**A0A287IZ51 (Uncharacterized protein), Hordeum vulgare**

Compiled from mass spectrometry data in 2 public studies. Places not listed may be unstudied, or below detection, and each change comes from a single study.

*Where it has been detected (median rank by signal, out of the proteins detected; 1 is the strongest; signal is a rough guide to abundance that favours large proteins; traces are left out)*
• root tip: rank 650 of 3900 (1 study)
• root: rank 470 of 1900 (1 study)
• shoot: rank 1200 of 1800 (1 study)

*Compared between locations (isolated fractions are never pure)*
• Hordeum vulgare; shoot vs root, untreated: 3.3x lower (n=3)